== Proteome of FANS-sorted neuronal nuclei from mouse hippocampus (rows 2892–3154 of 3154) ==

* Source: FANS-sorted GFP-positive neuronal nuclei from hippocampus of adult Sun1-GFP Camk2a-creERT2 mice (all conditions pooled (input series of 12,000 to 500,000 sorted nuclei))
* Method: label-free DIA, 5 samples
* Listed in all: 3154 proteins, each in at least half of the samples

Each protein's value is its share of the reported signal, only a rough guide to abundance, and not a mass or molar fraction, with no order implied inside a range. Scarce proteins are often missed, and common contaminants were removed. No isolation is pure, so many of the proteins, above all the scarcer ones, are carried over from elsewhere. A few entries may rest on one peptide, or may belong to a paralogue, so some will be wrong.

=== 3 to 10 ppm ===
gene_name	accession
Adgrb2	Q8CGM1
Arl6ip1	Q9JKW0
Asap1	Q9QWY8
Atat1	Q8K341
Calb1	P12658
Calu	O35887
Cep68	Q8C0D9
Coq3	Q8BMS4
Cpm	Q80V42
Dnajb4	Q9D832
Etf1	Q8BWY3
Gas2l1	Q8JZP9
Gatd1	Q8BFQ8
Grcc10	O35127
Gstm5	P48774
Hars1	Q61035
Hprt1	P00493
Hsd17b8	P50171
Ino80c	Q8BHA0
Ints11	Q9CWS4
Kdm2a	P59997
Lamtor1	Q9CQ22
Lrpap1	P55302
Lsm11	Q8BUV6
Mllt10	O54826
Mpp3	Q6XE40
Mrps34	Q9JIK9
Ndel1	Q9ERR1
Nipsnap2	O55126
Nrip1	Q8CBD1
Pacsin2	Q9WVE8
Pbdc1	Q9D0B6
Pgls	Q9CQ60
Pno1	Q9CPS7
Polr1f	Q78WZ7
Ppil4	Q9CXG3
Psmd6	Q99JI4
Smim20	D3Z7Q2
Spon1	Q8VCC9
Srebf2	Q3U1N2
Trim27	Q62158
Usp10	P52479
Zfp738	B8JJX8
Znf593	Q9DB42

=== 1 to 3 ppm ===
gene	accession
Abcb7	Q61102
Abhd16a	Q9Z1Q2
Acat2	Q8CAY6
Acly	Q91V92
Acot2	Q9QYR9
Adgrb1	Q3UHD1
Agfg2	Q80WC7
Agk	Q9ESW4
Agrn	A2ASQ1
Akap10	O88845
Akap9	Q70FJ1
Alkbh5	Q3TSG4
Ank1	Q02357
Arhgef11	Q68FM7
Arl3	Q9WUL7
Atp8a1	P70704
Bicd2	Q921C5
Bpnt1	A0A1B0GRV0
Cbx6	Q9DBY5
Ccdc92	Q8VDN4
Cdc42ep4	Q9JM96
Cdh9	P70407
Chadl	E9Q7T7
Chd8	Q09XV5
Chgb	P16014
Ckap5	A2AGT5
Coq9	Q8K1Z0
Cramp1	Q6PG95
Cul3	Q9JLV5
Cxxc5	Q91WA4
Cyth2	P63034
Dap3	Q9ER88
Dapk3	O54784
Dbt	P53395
Dhx34	Q9DBV3
Dot1l	Q6XZL8
Edc4	A0A0R4J1Q0
Eif3b	Q8JZQ9
Eif4g3	Q80XI3
Emb	P21995
Emc1	Q8C7X2
Emx1	Q04742
Eps15	P42567
Erc1	Q99MI1
Ercc4	Q9QZD4
Ergic1	Q9DC16
Exoc6b	A6H5Z3
Exoc8	Q6PGF7
F3	P20352
Fam131a	Q8BWU3
Fn3k	Q9ER35
Foxp1	P58462
Frmd4a	Q8BIE6
Fyn	P39688
Gabra5	Q8BHJ7
Gabrg2	P22723
Gpr162	Q3UN16
Grk2	Q99MK8
Gsto1	O09131
Hdhd2	Q3UGR5
Hdhd3	Q9CYW4
Heca	Q3V1N5
Isca1	Q9D924
Isyna1	Q9JHU9
Itgav	P43406
Junb	P09450
Kmt2c	Q8BRH4
Ktn1	Q61595
Lonp1	Q8CGK3
Lrrc10b	G3XA50
Lrrtm4	Q80XG9
Luzp1	Q8R4U7
Lyar	Q08288
Mast1	Q9R1L5
Mcrip1	Q3UGS4
Me1	P06801
Med23	Q80YQ2
Micu1	Q8VCX5
Mier2	Q3U3N0
Mios	Q8VE19
Mlip	Q5FW52
Mrpl15	Q9CPR5
Mtcl2	E1U8D0
Mtor	Q9JLN9
Mtx3	D3YTP3
Mvp	Q9EQK5
Mycbp2	Q7TPH6
Myt1	Q8CFC2
Naca	P70670
Nfia	Q02780
Nlrx1	Q3TL44
Nrif1	Q923B3
Nrif2	Q921B4
Nsg2	P47759
Ntng1	Q8R4G0
Nubpl	Q9CWD8
Nudc	O35685
Nwd2	Q6P5U7
Ola1	Q9CZ30
Oxsr1	Q6P9R2
Pam	P97467
Pde4b	B1AWC8
Pfdn2	O70591
Pfdn6	Q03958
Pik3r2	O08908
Pik3r4	Q8VD65
Plat	P11214
Pld3	O35405
Plxnb1	Q8CJH3
Pml	D3Z3A6
Pmpca	Q9DC61
Pnma8b	G3X9N3
Pnp	P23492
Podxl2	Q8CAE9
Ppm1f	Q8CGA0
Prdm8	Q8BZ97
Prickle1	Q3U5C7
Prmt5	Q8CIG8
Prrc2c	Q3TLH4
Psmb4	P99026
Psmd9	Q9CR00
Ptpmt1	Q66GT5
Ptprn	Q60673
Pwwp2b	E9Q9M8
Pwwp3b	Q4VA55
Q5XFZ0	Q5XFZ0
Rab39b	Q8BHC1
Rangrf	Q9JIB0
Rap1b	Q99JI6
Rars1	Q9D0I9
Rbms3/Rbms1	Q8BWL5
Rbmx2	Q8R0F5
Reep2	Q8VCD6
Rfx1	P48377
Rgs17	Q9QZB0
Rlim	Q9WTV7
Rpp38	Q80UU2
Rps6ka4	Q9Z2B9
Rragb/Rraga	Q6NTA4
Rras2	P62071
Rrp1	P56183
Runx2	Q08775
Rusf1	A0A0R4J0B5
Sec11a	Q9R0P6
Selenbp1	P17563
Serpine2	Q07235
Setd1a	E9PYH6
Setd3	Q91WC0
Sgf29	Q9DA08
Shisa4	Q8CA71
Sik3	Q6P4S6
Sipa1l2	Q80TE4
Slc30a9	Q5IRJ6
Snrnp48	Q9D361
Snta1	A2AKD7
Snx15	Q91WE1
Snx4	Q91YJ2
Spg7	Q3ULF4
Sphk2	Q9JIA7
Spout1	Q3UHX9
Stoml2	Q99JB2
Syn3	Q8JZP2
Tmed9	Q99KF1
Tmppe	D3Z286
Toe1	Q9D2E2
Trim56	Q80VI1
Trio	Q0KL02
Trps1	Q925H1
Tubg1/Tubg2	P83887
Ubap2l	Q80X50
Usp11	Q99K46
Usp22/Usp27x	Q5DU02
Usp46/Usp12	P62069
Vamp4	O70480
Vamp7	P70280
Yaf2	Q99LW6
Zbtb21	E9Q3R9
Zfc3h1	B2RT41
Zfp189	Q8BKP2
Zfp651	E9PZ11
Znf276	Q8CE64
Znf518b	B2RRE4
Znf629	Q6A085
Zscan25	B2RX31

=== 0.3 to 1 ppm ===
symbol	accession
Acsl5	Q8JZR0
Adcy9	P51830
Arvcf	P98203
Camkk1	Q8VBY2
Chordc1	Q9D1P4
Cmtr1	Q9DBC3
Comt	O88587
Comtd1	Q8BIG7
Dync1i2	A2BFF9
Esyt2	Q3TZZ7
Flii	Q9JJ28
Gsk3a	Q2NL51
Hibadh	Q99L13
Irgq	Q8VIM9
Lars1	Q8BMJ2
Limch1	Q3UH68
Map2k7	Q8CE90
Med7	Q9CZB6
Mrps23	Q8VE22
Osbpl8	B9EJ86
Pafah1b2	Q61206
Pdk3	Q922H2
Pgm2l1	Q8CAA7
Phf6	Q9D4J7
Pkn1	P70268
Rap2a	Q80ZJ1
Smad4	P97471
Speg	Q62407
Timmdc1	Q8BUY5
Uso1	Q9Z1Z0
Zbtb40	Q6PCS8

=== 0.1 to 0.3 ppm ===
gene	accession
Chp1	P61022
Jmjd1c	Q69ZK6
Mt3	P28184
Setx	A2AKX3